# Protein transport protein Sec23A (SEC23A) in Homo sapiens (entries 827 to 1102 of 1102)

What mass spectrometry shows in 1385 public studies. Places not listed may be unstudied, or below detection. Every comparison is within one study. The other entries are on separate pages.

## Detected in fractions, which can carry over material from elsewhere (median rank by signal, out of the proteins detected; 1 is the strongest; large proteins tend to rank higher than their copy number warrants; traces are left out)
• engineered vascular tissue, ECM-enriched extract (guanidine)  rank 230 of 7800 (1 study)
• engineered vascular tissue, soluble extract  rank 240 of 8100 (1 study)
• rhabdomyosarcoma cells, membranes  rank 220 of 4500 (1 study)
• liver, microsomes  rank 250 of 3800 (1 study)
• HEK293T cells, gel filtration complex fractions  rank 160 of 1500 (1 study)
• foreskin fibroblasts, cytoplasm  rank 340 of 5900 (1 study)
• glioblastoma cells, mitochondria-associated membranes  rank 390 of 7500 (1 study)
• trophectoderm stem cells, nanovesicles  rank 210 of 2100 (1 study)
• iPSC-derived cardiac fibroblast matrix, decellularized extracellular matrix  rank 360 of 5700 (1 study)
• HepG2 cells, mitochondria  rank 210 of 1700 (1 study)
• endothelial cells, soluble fraction  rank 120 of 530 (1 study)
• LS1034 cells, culture medium  rank 410 of 5700 (1 study)
• ASC52telo cells, extracellular vesicles  rank 340 of 3700 (1 study)
• liver, low-speed pellet  rank 350 of 3600 (1 study)
• IMR-90 cells, soluble fraction  rank 500 of 7100 (1 study)
• brain microvascular endothelial cells, extracellular vesicles  rank 290 of 2200 (2 studies, 200 to 380)
• MIHA cells, extracellular vesicles  rank 270 of 1800 (1 study)
• MHCC97L cells, extracellular vesicles  rank 250 of 1500 (1 study)
• HUVEC, culture medium  rank 370 of 3100 (1 study)
• MDA-MB-231 cells, sheddome supernatant  rank 310 of 2100 (1 study)
• ARPE-19 cells, early endosomes  rank 350 of 2600 (1 study)
• fibroblasts, cytosol  rank 540 of 6100 (1 study)
• fibroblasts, cytosol (Homo sapiens with Murine respirovirus)  rank 560 of 5900 (1 study)
• retinal pigment epithelium, mitochondria-enriched fraction  rank 480 of 4100 (1 study)
• cerebral cortex, insoluble fraction  rank 270 of 1200 (1 study)
• virions (Human betaherpesvirus 5 with Homo sapiens)  rank 380 of 2300 (2 studies, 260 to 490)
• HEK293F cells, nucleus  rank 570 of 5100 (1 study)
• RPE1 cells, chromatin  rank 540 of 4600 (1 study)
• IMR-90 cells, insoluble fraction  rank 680 of 7300 (1 study)
• cancer-associated fibroblasts, culture medium  rank 540 of 4100 (1 study)
• PC-3 cells, membranes  rank 580 of 4600 (1 study)
• pancreatic stellate cells, culture medium  rank 390 of 2100 (1 study)
• myoblasts, membranes  rank 470 of 3000 (1 study)
• MCF7 cells, extracellular vesicles  rank 450 of 2600 (1 study)
• glioblastoma cells, culture medium  rank 420 of 2300 (2 studies, 310 to 540)
• HUVEC, extracellular matrix deposit  rank 370 of 1700 (1 study)
• ARPE-19 cells, late endosomes  rank 450 of 2400 (1 study)
• adipocytes, culture medium  rank 380 of 1600 (1 study)
• cerebral cortex, microvessels  rank 750 of 6100 (1 study)
• angular gyrus, sarkosyl-insoluble fraction  rank 850 of 7500 (1 study)
• MDA-MB-231 cells, culture medium  rank 530 of 2800 (2 studies, 510 to 560)
• NCI-H358 cells in decellularized lung scaffold, extracellular matrix extract (Homo sapiens with Rattus norvegicus)  rank 550 of 3000 (1 study)
• DiFi cells, extracellular nanoparticles  rank 360 of 1300 (1 study)
• myotubes, culture medium  rank 500 of 2500 (1 study)
• liver, RIPA-insoluble fraction  rank 400 of 1600 (1 study)
• MHCCLM3 cells, extracellular vesicles  rank 400 of 1500 (1 study)
• SUIT-2 cells, culture medium  rank 450 of 1900 (1 study)
• Huh7 cells, cytoplasm  rank 790 of 5700 (1 study)
• kidney organoids, cellular fraction  rank 670 of 4100 (1 study)
• HEK293F cells, cytoplasm  rank 790 of 5700 (1 study)
• frontal cortex, sarkosyl-insoluble fraction  rank 480 of 2100 (1 study)
• fibroblasts, nucleus (Homo sapiens with Murine respirovirus)  rank 880 of 6600 (1 study)
• fibroblasts, nucleus  rank 880 of 6600 (1 study)
• HIPEC cells, extracellular vesicles (Homo sapiens with Human betaherpesvirus 5)  rank 520 of 2300 (1 study)
• HEK293 cells, mitochondria  rank 760 of 4900 (4 studies, 690 to 1700)
• HEK293F cells, microsomes  rank 660 of 3500 (1 study)
• lung cancer cell lines, culture medium  rank 720 of 4100 (1 study)
• HEK293T cells, microsomes  rank 920 of 6400 (1 study)
• HCT116 cells, culture medium  rank 570 of 2400 (1 study)
• pancreatic cancer cell lines, culture medium  rank 760 of 4100 (1 study)
• HIPEC cells, extracellular vesicles  rank 560 of 2200 (1 study)
• trophectoderm stem cells, extracellular vesicles  rank 570 of 2300 (1 study)
• Caco-2 cells, culture medium  rank 550 of 2100 (2 studies, 480 to 610)
• fibroblasts, mitochondria-enriched membranes  rank 680 of 3100 (1 study)
• HEK293T cells, FUS droplets  rank 600 of 2400 (1 study)
• U2OS cells, mitochondria  rank 570 of 2100 (1 study)
• colorectal cancer cell lines, culture medium  rank 790 of 4100 (1 study)
• A549 cells, early endosomes (Homo sapiens with Influenza A virus)  rank 1100 of 7400 (1 study)
• MRC-5 cells, membranes  rank 690 of 2800 (1 study)
• SiHa cells, cytoplasm  rank 610 of 2200 (1 study)
• fetal cortex cerebroids, insoluble extracellular matrix fraction  rank 660 of 2500 (1 study)
• kidney organoids, extracellular matrix  rank 790 of 3500 (1 study)
• MIA PaCa-2 cells, membranes  rank 640 of 2300 (1 study)
• U2OS cells, nucleus  rank 770 of 3100 (1 study)
• SW480 cells, culture medium  rank 990 of 5100 (1 study)
• induced pluripotent stem cells, mitochondria-enriched membranes  rank 800 of 3300 (1 study)
• ascites, extracellular vesicles  rank 770 of 2900 (1 study)
• HNSCC cell lines, culture medium  rank 780 of 3000 (1 study)
• HBEC34-KT cells, culture medium  rank 1000 of 5000 (1 study)
• iPSC-derived cortical neurons, insoluble fraction  rank 830 of 3200 (1 study)
• A549 cells, culture medium  rank 800 of 2900 (2 studies, 360 to 1200)
• MIA PaCa-2 cells, culture medium  rank 770 of 2600 (1 study)
• HCT116 cells, nucleus  rank 1000 of 4700 (1 study)
• iPSC-derived motor neurons, synaptosomes  rank 900 of 3300 (1 study)
• HEK293T cells, REEP5-positive ER membrane vesicles  rank 970 of 3700 (1 study)
• PNT2 cells, membranes  rank 880 of 3000 (1 study)
• pancreatic ductal adenocarcinoma cells, secretome  rank 910 of 3100 (1 study)
• metastatic melanoma tissue, extracellular vesicles  rank 1300 of 6000 (1 study)
• iPSC-derived astrocytes, extracellular vesicles  rank 1000 of 3600 (1 study)
• angular gyrus, Sarkosyl-soluble fraction  rank 1100 of 4000 (1 study)
• iPSC-derived astrocytes, extracellular vesicles (Homo sapiens with JC polyomavirus)  rank 1000 of 3600 (1 study)
• MDA-MB-231 cells, cytosol  rank 1200 of 4200 (1 study)
• NGP cells, plasma membrane  rank 1300 of 5500 (1 study)
• HCT116 cells, membranes  rank 1100 of 3800 (1 study)
• LAPC-4 cells, extracellular vesicles  rank 1500 of 5600 (1 study)
• naive pluripotent stem cells, chromatin  rank 1500 of 5600 (1 study)

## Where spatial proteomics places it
• cytoplasm  MRC-5 cells, fibroblasts, HCT116 cells

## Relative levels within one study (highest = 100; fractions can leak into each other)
• thyroid cancer cells 100, kidney cancer cell lines 78, pleura cancer cell lines 73, soft tissue cancer cell lines 69, down to haematopoietic and lymphoid cancer cell lines 30
• SUM185PE cells 100, MDA-MB-231 cells 70, BT-549 cells 59, MDA-MB-453 cells 42, down to MDA-MB-468 cells 35
• hepatocytes 100, hepatic stellate cells 76, liver sinusoidal endothelial cells 49, Kupffer cells 20
• foreskin fibroblasts 100, embryoid bodies 29, induced pluripotent stem cells 26
• foreskin fibroblasts 100, embryoid bodies 63, embryonic stem cells 55
• foreskin fibroblasts 100, embryoid bodies 58, embryonic stem cells 52
• KG-1a cells 100, RS4;11 cells 89, NB4 cells 76, Mono-Mac-6 cells 76, down to THP-1 cells 22
• RPMI-7951 cells 100, G-361 cells 84, SK-MEL-1 cells 63, A375 cells 54, down to SK-MEL-3 cells 44
• KYSE-270 cells 100, SU.86.86 cells 95, TT cells 49, COR-L24 cells 37
• foreskin fibroblasts 100, 2102Ep cells 47, embryonic stem cells 34
• iPSC-derived endothelial cells 100, HUVEC 84, induced pluripotent stem cells 16
• fractions of trophectoderm stem cells: nanovesicles 100, whole 36, extracellular vesicles 35
• RPE1 cells 100, U2OS cells 60, HEK293T cells 46, HCT116 cells 35
• HepG2 cells 100, HuH-1 cells 95, Huh7 cells 95, PLC/PRF/5 cells 86, down to HuH-6 cells 24
• NCI-H1975 cells 100, NCI-H2030 cells 80, LPS141 cells 78, MCF7 cells 64, down to K562 cells 17
• MIA PaCa-2 cells 100, AsPC-1 cells 99, SW1990 cells 97, PANC-1 cells 61, down to Panc 10.05 cells 21
• HepG2 cells 100, LNCaP cells 79, HEK293 cells 78, A549 cells 75, down to K562 cells 16
• HepG2 cells 100, HuH-1 cells 95, Huh7 cells 95, PLC/PRF/5 cells 85, down to Huh-6 cells 24
• GIN28 cells 100, astrocytes 87, GIN31 cells 42, GIN8 cells 29
• astrocytes membranes 100, GIN28 cells membranes 81, GIN31 cells membranes 61, GIN8 cells membranes 44
• pancreatic stellate cells 100, PANC-1 and stellate cell co-culture 29, PANC-1 cells 25
• KURAMOCHI cells 100, SK-OV-3 cells 71, OVSAHO cells 55, IGROV1 cells 54, down to CaOV3 cells 21
• fractions of neural stem cells: cytosol 100, whole 91, nucleus 49
• fractions of HEK293T cells: microsomes 100, whole 75, SEC61b-positive ER membrane vesicles 50
• fractions of MDA-MB-231 cells: small extracellular vesicles 100, large extracellular vesicles 65, blebbisomes 47, motile vesicles 40

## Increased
• doxycycline-induced EWSR1-FLI1 knockdown vs untreated, in human A673 Ewing sarcoma cells with doxycycline-inducible EWSR1-FLI1 shRNA: 1.6-fold (n=3)
• triple-negative breast tumor vs matched adjacent non-tumor tissue, in surgically resected breast tissue from patients with triple-negative breast cancer: 1.7-fold (n=9)
• TWS119 (7 µmol/L) vs DMSO, in chronically stimulated human primary CD8+ T cells expanded in culture: 1.6-fold (n=3)
• day 120 vs day 0 of differentiation, in human cerebral organoids derived from stem cells: 1.3-fold (n=4)
• differentiated cells vs stem cells, in differentiated epithelial cells of human colon organoids grown in vitro vs stem cells of human colon organoids grown in vitro: 1.7-fold (n=3)
• cortical organoids (IDMA medium) vs undifferentiated iPSCs, in 10-week cortical organoids differentiated from human induced pluripotent stem cells vs human induced pluripotent stem cells (UCLiOO017-A-1 line): 2.4-fold (n=3)
• cortical organoids (BrainPhys medium) vs undifferentiated iPSCs, in 10-week cortical organoids differentiated from human induced pluripotent stem cells vs human induced pluripotent stem cells (UCLiOO017-A-1 line): 1.7-fold (n=3)
• doxycycline-induced EWSR1-FLI1 knockdown vs untreated, in human EW-1 Ewing sarcoma cells with doxycycline-inducible EWSR1-FLI1 shRNA: 1.6-fold (n=3)
• doxycycline-induced EWSR1-FLI1 knockdown vs untreated, in human EW-22 Ewing sarcoma cells with doxycycline-inducible EWSR1-FLI1 shRNA: 1.6-fold (n=3)
• neoplastic parenchyma vs histologically healthy acinar parenchyma, in microdissected parenchymal regions of pancreas from pancreatic ductal adenocarcinoma patients: 1.7-fold (n=9)
• gefitinib-resistant HCC827/GR vs parental HCC827, in human HCC827 lung adenocarcinoma cells: 1.6-fold (n=3)
• Httex1 72Q-GFP vs GFP alone, in urea-soluble insoluble fraction of human HEK293 cells transfected with huntingtin exon 1 constructs: 9.1-fold (n=3)
• SDHA knockout vs control, in human HEK293 cells: 1.5-fold (n=3)
• MG132 vs DMSO in cysteine-free medium, in human HEK293T cells: 1.9-fold (n=4)
• MLN4924 vs DMSO in cysteine-free medium, in human HEK293T cells: 1.7-fold (n=4)
• 14 days on 3D PDMS scaffolds vs day 0, in CD34-positive hematopoietic stem cells from mobilized peripheral blood of healthy donors, expanded in vitro: 1.6-fold (n=4)
• venetoclax-azacitidine resistant subline vs parental, in human HL-60 acute myeloid leukemia cells: 1.7-fold (n=4)
• ionizing radiation-induced senescence vs proliferating cells, in human hTERT RPE-1 retinal pigment epithelial cells: 1.7-fold (n=4)
• induced hepatocytes vs iPSCs, both control, in induced hepatocytes differentiated from human iPSCs in culture vs human induced pluripotent stem cells: 3.3-fold (n=5)
• day 8 vs day 0 of neuronal differentiation, in H9 human embryonic stem cells differentiating into induced neurons by NGN2 induction: 1.6-fold (n=2)
• day 10 vs day 0 of neuronal differentiation, in H9 human embryonic stem cells differentiating into induced neurons by NGN2 induction: 1.6-fold (n=2)
• day 12 vs day 0 of neuronal differentiation, in H9 human embryonic stem cells differentiating into induced neurons by NGN2 induction: 1.6-fold (n=2)
• day 7 of neuronal induction vs undifferentiated iPSCs, in human iPSC-derived cells carrying doxycycline-inducible NGN2, cultured feeder-free: 1.8-fold (n=3)
• day 60 vs day 5 of maturation, cTnC D65A mutant, in human iPSC-derived cardiomyocytes: 1.5-fold (n=3)
• iPSC-derived endothelial cells (day 21) vs undifferentiated iPSCs, in human iPSC-derived endothelial cells vs human induced pluripotent stem cells: 5.3-fold (n=3)
• day 17 of differentiation vs day 0, in human induced pluripotent stem cells differentiated into keratinocytes in culture: 3.8-fold (n=5)
• day 10 of neuronal differentiation vs undifferentiated iPSCs, in human KOLF2.1J iPSCs differentiated into neurons in culture: 1.5-fold (n=5)
• day 3 vs day 0 of doxycycline-induced NGN3 differentiation, in human NGN3-inducible iPSC-derived neurons (NGN3m line) differentiated in culture: 1.8-fold (n=3)
• day 11 of differentiation vs day 0 iPSCs, in human Ff-I01 iPSCs differentiated into hepatocyte-like cells in 2D culture: 1.4-fold (n=3)
• day 13 of differentiation vs day 0 iPSCs, in human Ff-I01 iPSCs differentiated into hepatocyte-like cells in 2D culture: 2.2-fold (n=3)
• day 17 of differentiation vs day 0 iPSCs, in human Ff-I01 iPSCs differentiated into hepatocyte-like cells in 2D culture: 2.6-fold (n=2)
• day 21 of differentiation vs day 0 iPSCs, in human Ff-I01 iPSCs differentiated into hepatocyte-like cells in 2D culture: 4.6-fold (n=3)
• basal-out suspension culture vs Matrigel culture, both in differentiation medium for 6 days, in human jejunal enteroids derived from adult stem cells: 1.5-fold (n=4)
• apical-out suspension culture vs Matrigel culture, both in differentiation medium for 6 days, in human jejunal enteroids derived from adult stem cells: 2-fold (n=4)
• pitavastatin (24 h) vs DMSO, in BRAF-inhibitor resistant cells, in human K029A melanoma cells: 1.3-fold (n=3)
• PMA vs untreated, in SNORD127-inactivated cells, in human K562 cells with SNORD127 gene inactivated: 1.7-fold (n=3)
• PMA vs untreated, in SNORD98-inactivated cells, in human K562 cells with SNORD98 gene inactivated: 1.9-fold (n=4)
• PMA vs untreated, in SNORD91A-inactivated cells, in human K562 cells with SNORD91A gene inactivated: 2.5-fold (n=4)
• LIN28A overexpression vs empty vector, in human K562 cells stably transduced with a lentiviral vector: 1.4-fold (n=3)
• hepatocellular carcinoma vs intrahepatic cholangiocarcinoma on normal liver, in fresh-frozen tumour tissue from patients with liver or bile duct cancers: 2.2-fold (n=6)
• NASH vs healthy liver, in liver biopsies from adults: 1.9-fold (n=4)
• apalutamide-resistant vs parental, in human LNCaP prostate cancer cells grown in 2D culture: 2-fold (n=3)
• LNCaP prostate cancer cells vs benign RWPE-1 cells, both in MEM, in human LNCaP prostate cancer cells vs human RWPE-1 benign prostate epithelial cells: 2.1-fold (n=3)
• 10 nM R1881 vs ethanol vehicle, in human LNCaP cells grown in charcoal-stripped serum medium: 1.8-fold (n=3)
• TGF-β1 (10 days) vs untreated, in human MCF10A cells: 2.6-fold (n=2)
• palbociclib (7 days) vs DMSO, in serum-containing medium, in human MDA-MB-231 breast cancer cells: 1.6-fold (n=2)
• palbociclib (7 days) vs DMSO, serum-free medium for the last 24 h, in human MDA-MB-231 breast cancer cells: 1.7-fold (n=3)
• palbociclib (7 days) vs DMSO, in serum-free culture medium of human MDA-MB-231 breast cancer cells: 1.5-fold (n=3)
• CPYPP (10 µM, 24 h) vs untreated, in human MDA-MB-435 cells: 2.1-fold (n=2)
• doxycycline-induced EWSR1-FLI1 knockdown vs untreated, in human MHH-ES-1 Ewing sarcoma cells with doxycycline-inducible EWSR1-FLI1 shRNA: 2.1-fold (n=3)
• 10 nM crenolanib plus 50 nM HPI-1 vs DMSO control, in extracellular vesicles secreted by human MOLM-14 acute myeloid leukemia cells: 1.3-fold (n=3)
• acinar cell carcinoma vs normal, in formalin-fixed paraffin-embedded pancreas tissue from people: 2.5-fold (n=9)
• pancreatoblastoma vs normal, in formalin-fixed paraffin-embedded pancreas tissue from people: 3.8-fold (n=9)
• pancreatic ductal adenocarcinoma vs normal, in formalin-fixed paraffin-embedded pancreas tissue from people: 7.2-fold (n=9)
• day 59 duct-like organoids vs day 13 pancreatic progenitors, in pancreatic cells differentiated in vitro from human embryonic stem cell line HUES8: 1.8-fold (n=3)
• PC3 prostate cancer cells vs benign RWPE-1 cells, both in MEM, in human PC3 prostate cancer cells vs human RWPE-1 benign prostate epithelial cells: 4.6-fold (n=3)
• doxycycline-induced EWSR1-FLI1 knockdown vs untreated, in human RD-ES Ewing sarcoma cells with doxycycline-inducible EWSR1-FLI1 shRNA: 1.6-fold (n=3)
• palbociclib 6 days vs 2 days, in human RPE1 cells arrested in G1 with palbociclib: 1.3-fold (n=3)
• retinoic acid (7 days) vs vehicle, in human SH-SY5Y neuroblastoma cells: 1.7-fold (n=3)
• 7 days after wounding vs 1 day after wounding, in full-thickness skin biopsies from leg wounds of healthy older adults: 1.3-fold (n=14)
• acidic pH 6.4 vs pH 7.4, both in hypoxia, in human SW1222 colorectal cancer cells: 1.5-fold (n=3)

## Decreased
• dBET6-resistant vs parental, in human A1847 ovarian cancer cells: 1.5-fold (n=4)
• term vs second trimester gestation, in extracellular vesicles isolated from human amniotic fluid: 3.6-fold (n=6)
• SARS-CoV-2 infection vs mock, in primary human brain astrocytes cultured from healthy cortical tissue: 1.4-fold (n=3)
• HIV-1 and SARS-CoV-2 co-infection vs mock, in primary human brain astrocytes cultured from healthy cortical tissue: 1.7-fold (n=3)
• EBV infection (2 days) vs uninfected, in primary B cells isolated from human peripheral blood and cultured: 1.4-fold (n=3)
• EBV infection (4 days) vs uninfected, in primary B cells isolated from human peripheral blood and cultured: 1.8-fold (n=3)
• EBV infection (7 days) vs uninfected, in primary B cells isolated from human peripheral blood and cultured: 1.7-fold (n=3)
• EBV infection (14 days) vs uninfected, in primary B cells isolated from human peripheral blood and cultured: 1.6-fold (n=3)
• c9+FTLD-TDP vs healthy control, in brain tissue from human donors: 2.3-fold (n=10)
• 96 h after BCR stimulation vs before stimulation, in primary chronic lymphocytic leukemia B cells from peripheral blood of patients, cultured ex vivo: 1.5-fold (n=6)
• rosiglitazone vs solvent control, in adipocytes differentiated in culture from stromal vascular fraction cells of human subcutaneous adipose tissue: 1.6-fold (n=7)
• 3D bioreactor vs 2D plate culture, exomeres, in conditioned medium of human DiFi colorectal cancer cells: 2.2-fold (n=3)
• 3D bioreactor vs 2D plate culture, supermeres, in conditioned medium of human DiFi colorectal cancer cells: 5-fold (n=3)
• Barrett's esophagus vs normal esophagus, in esophageal biopsies from humans: 1.7-fold (n=5)
• cerebral amyloid angiopathy vs non-demented controls (Braak 0-3), in frontal cortex tissue homogenates from human donors: 1.9-fold (n=5)
• day 11 vs day 7 of culture, in human hematopoietic stem cells cultured ex vivo: 14-fold (n=4)
• HNF4A DNA-binding domain deletion vs wild type, at day 9, in hepatic progenitor cells (day 9 of differentiation) derived from human embryonic stem cells: 2.1-fold (n=4)
• HNF4A DNA-binding domain deletion vs wild type, at day 16, in immature hepatocytes (day 16 of differentiation) derived from human embryonic stem cells: 1.6-fold (n=4)
• narciclasine (24 h) vs DMSO, in human HMC3 microglial cells: 1.6-fold (n=3)
• iPSC 201B7 vs parental dermal fibroblasts, in human induced pluripotent stem cells 201B7 vs human dermal fibroblasts HDF1388 in culture: 4.3-fold (n=3)
• day 7 of differentiation vs day 0 iPSCs, in human Ff-I01 iPSCs differentiated into hepatocyte-like cells in 2D culture: 1.5-fold (n=3)
• hepatocellular carcinoma tumor vs matched adjacent non-tumor tissue, in liver tissue of hepatocellular carcinoma patients: 1.9-fold (n=8)
• Plasmax vs DMEM culture medium, in human MDA-MB-231BR breast cancer cells: quantified only in DMEM (n=3)
• radioresistant OE33R vs parental radiosensitive OE33P, in human OE33 oesophageal adenocarcinoma cells: 1.7-fold (n=4)
• FLCN knockout vs FLCN wild-type, in human RPTEC/TERT1 renal proximal tubular epithelial cells: 1.6-fold (n=3)
• postoperative leakage vs no leakage, day 1 after surgery, in postoperative abdominal drain fluid from patients after pancreatic surgery: 1.5-fold (n=14)
• chronic vs acute stimulation at day 8, in in vitro stimulated primary human T cells: 1.6-fold (n=3)
• reconditioning with whole blood vs decellularized, in tissue-engineered human veins: 1.3-fold (n=15)

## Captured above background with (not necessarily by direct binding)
• CAR-BirA BioID vs control construct, in streptavidin pull-downs from human 16HBE bronchial epithelial cells: 19-fold (n=4)
• GST-Spike tail (1237-1273) pull-down vs GST alone, in glutathione-Sepharose pull-downs from human 293T cell lysate: 130-fold (n=3)
• GST-Spike distal tail (1255-1273) pull-down vs GST alone, in glutathione-Sepharose pull-downs from human 293T cell lysate: 38-fold (n=3)
• APEX-KCNK3 pull-down vs YFP or empty-vector control, in streptavidin pull-downs of biotinylated proteins from human cells expressing APEX constructs: quantified only in APEX-KCNK3 (n=3)
• Kir2.1 wild-type BioID vs transmembrane control BioID, in BirA*-FLAG bait BioID streptavidin pull-downs from human Flp-In T-REx 293 cells: 11-fold (n=3)
• Kir2.1 Δ314-315 mutant BioID vs transmembrane control BioID, in BirA*-FLAG bait BioID streptavidin pull-downs from human Flp-In T-REx 293 cells: 36-fold (n=3)
• alkyne probe ABP816 pull-down vs DMSO, in streptavidin pull-downs of probe-labelled HEK293 cell lysate: quantified only in Probe ABP816 (n=3)
• TurboID-TMEM192 vs cytosolic TurboID-NES, both after starvation and replenishment, in streptavidin pull-downs of biotinylated proteins from human Flp-In T-REx 293 cells expressing TurboID fusions: 11-fold (n=3)
• GFP-TRIB2 pull-down vs GFP alone, in anti-GFP pull-downs from human HEK293T cells transiently expressing GFP-fusion proteins: 5.4-fold (n=3)
• APEX2-SEC12 vs APEX2 alone, in TECPR2 mutant cells, in human 293T cells expressing APEX2 alone or APEX2-tagged ER exit site components: 70-fold (n=4)
• APEX2-SEC13 vs APEX2 alone, in TECPR2 mutant cells, in human 293T cells expressing APEX2 alone or APEX2-tagged ER exit site components: 72-fold (n=4)
• APEX2-SEC16A vs APEX2 alone, in TECPR2 mutant cells, in human 293T cells expressing APEX2 alone or APEX2-tagged ER exit site components: 78-fold (n=4)
• APEX2-SEC23A vs APEX2 alone, in TECPR2 mutant cells, in human 293T cells expressing APEX2 alone or APEX2-tagged ER exit site components: 4500-fold (n=4); this study has 4 more such comparisons
• AIFM1-HA pull-down vs mock, in anti-HA pull-downs from human HEK293T AIFM1 knockout cells: quantified only in AIFM1-HA (n=4)
• AKAP2 pull-down vs empty vector pull-down, in Strep-Tactin pull-downs from human HEK293T cells: 4.2-fold (n=3)
• SunTag-tagged PFN1 C71G vs untagged PFN1 C71G, in streptavidin pull-downs from methanol-fixed human HEK293T cells expressing profilin 1 variants, labelled in trans with antibody-APEX2: 2.1-fold (n=3)
• EV RNA-tagged pull-down vs control, 3 h co-incubation, in RNA-binding protein pull-downs from human Jurkat T cells co-incubated with EVs from RBE cells: 7.6-fold (n=3)
• EV RNA-tagged pull-down vs control, 5 h co-incubation, in RNA-binding protein pull-downs from human Jurkat T cells co-incubated with EVs from RBE cells: 6-fold (n=3)
• DDR1 pY484 phosphopeptide pull-down vs blocked beads, in pull-downs from a mixed lysate of human Jurkat, MCF-7, MV4-11 and SK-N-BE2 cells: 2.2-fold (n=14, technical repeats)
• IFNAR1-TurboID vs Lyn11-GFP-TurboID, no IFN-α2, in streptavidin pull-downs of biotinylated proteins from human MRC-5/hTERT lung fibroblasts expressing TurboID fusions: 14-fold (n=2)
• IFNAR1-TurboID vs Lyn11-GFP-TurboID, both with IFN-α2 for 20 min, in streptavidin pull-downs of biotinylated proteins from human MRC-5/hTERT lung fibroblasts expressing TurboID fusions: 26-fold (n=3)
• IFNAR1-TurboID vs Lyn11-GFP-TurboID, both with IFN-α2 for 60 min, in streptavidin pull-downs of biotinylated proteins from human MRC-5/hTERT lung fibroblasts expressing TurboID fusions: 9.5-fold (n=3)
• APEX2-CCNF biotinylation with biotin-phenol vs without biotin-phenol, in streptavidin pull-downs from human SH-SY5Y cells stably expressing myc-APEX2-CCNF: 3.4-fold (n=3)
• OB-b3 probe vs parent compound OB-b alone, in streptavidin-type (NeutrAvidin) enrichment of probe-labelled proteins from human SJSA-1 cells: quantified only in probe (n=4)
• NS4A BioID vs negative control, in BioID proximity-labelled proteins from human T-REx HEK293 cells: 5.1-fold (n=4)

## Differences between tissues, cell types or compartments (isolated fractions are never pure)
• embryonal carcinoma cells vs foreskin fibroblasts, in Homo sapiens: 2-fold lower (n=3)
• late vs early endosomes, infected without amphotericin B, in Homo sapiens A549 cells: 3.7-fold lower (n=3)
• EV-rich SEC fraction vs bulk protein SEC fraction, in Homo sapiens ascites: 13-fold higher (n=12)
• density fraction 4 (endo-lysosomal-enriched EVs) vs fraction 1 (plasma membrane-enriched EVs), in extracellular vesicles isolated by density gradient from postmortem brain tissue of individuals with Alzheimer's disease: 5.5-fold higher (n=8)
• CAF secretome vs colorectal cancer cell secretome, in Homo sapiens culture medium: 1.4-fold higher (n=9)
• cancer-associated fibroblasts vs cancer cell lines, in Homo sapiens: 3-fold higher (n=3)
• nucleus vs cytosol, resting cells, in Homo sapiens CD4+ T cells: 3.3-fold lower (n=3)
• membrane/organelle fraction vs cytosol, resting cells, in Homo sapiens CD4+ T cells: 2.1-fold lower (n=3)
• exomeres vs extracellular vesicle pellet, 2D culture, in conditioned medium of human DiFi colorectal cancer cells: 5.6-fold higher (n=3)
• supermeres vs extracellular vesicle pellet, 2D culture, in conditioned medium of human DiFi colorectal cancer cells: 2.8-fold higher (n=3)
• supermeres vs extracellular vesicle pellet, 3D culture, in conditioned medium of human DiFi colorectal cancer cells: 3.9-fold lower (n=3)
• embryonic stem cells vs foreskin fibroblasts, in Homo sapiens: 2.8-fold lower (n=3)
• fibroblasts vs embryonic stem cells, in Homo sapiens: 2.8-fold higher (n=3)
• fibroblastic focus vs adjacent alveoli, in Homo sapiens: 2-fold higher (n=6)
• fibroblasts vs iPSCs, in Homo sapiens: 3.8-fold higher (n=3)
• foreskin fibroblasts vs H9 embryonic stem cells, in Homo sapiens: 1.8-fold higher (n=3)
• foreskin fibroblasts vs HS980 embryonic stem cells, in Homo sapiens: 1.9-fold higher (n=3)
• nuclear vs cytoplasmic fraction, mock-infected, in Homo sapiens foreskin fibroblasts: 7.4-fold lower (n=3)
• tumor cell regions vs cancer-associated fibroblast regions, in Homo sapiens: 1.6-fold lower (n=3)
• immortalized HCMEC/D3 cells vs primary HBMVEC, in Homo sapiens: 1.7-fold lower (n=3)
• nuclear fraction vs cytoplasmic fraction, in Homo sapiens HEK293F cells: 1.7-fold higher (n=4)
• microsomes vs cell lysate, in human HEK293T cells expressing cleavable epitope-tagged REEP5: 1.5-fold higher (n=3)
• HepG2 cells vs PH5CH hepatocytes, in Homo sapiens: 2.5-fold higher (n=3)
• HT-29 cells vs iPSCs, in Homo sapiens: 1.4-fold lower (n=3)
• Huh-7 Lunet hepatoma cells vs HEK293 cells, in Homo sapiens: 2.8-fold higher (n=4)
• HUVECs vs iPSCs, in Homo sapiens: 4.4-fold higher (n=3)
• KURAMOCHI vs OVSAHO cells, in Homo sapiens: 1.8-fold higher (n=6)
• KURAMOCHI vs NIHOVCAR3 cells, in Homo sapiens: 2.8-fold higher (n=6)
• KURAMOCHI vs CAOV3 cells, in Homo sapiens: 4.7-fold higher (n=6)
• liver sinusoidal endothelial cells vs hepatocytes, in Homo sapiens: 2-fold lower (n=3)
• MCF-7 vs HEK293 cells, in Homo sapiens: 1.6-fold higher (n=3)
• MoVes vs small EVs, in extracellular vesicles from human MDA-MB-231 breast cancer cells: 2.3-fold lower (n=3)
• extracellular vesicle fraction vs soluble factor fraction, in serum-free conditioned medium of human MRC5 lung fibroblasts: 2.7-fold lower (n=5)
• nucleus vs whole cell input, in human neural stem cells: 1.9-fold lower (n=4)
• nucleus vs cytosol, in human neural stem cells: 2.1-fold lower (n=4)
• stroma vs tumor epithelium, in Homo sapiens: 2-fold higher (n=15)
• PC3 vs 22RV1 cells, both vehicle controls in full medium, in Homo sapiens: 4.7-fold higher (n=2)
• SCC-25 cells vs HSC-6 cells, in Homo sapiens: 3.8-fold higher (n=3)
• extruded nanovesicles vs whole cell lysate, in Homo sapiens trophectoderm stem cells: 2.2-fold higher (n=5)

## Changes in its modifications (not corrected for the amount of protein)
• K556 acetylation (Q15436): HDAC3 knockout with catalytically inactive HDAC3 vs wild type, in human HAP1 cells: 1.6-fold lower (n=3)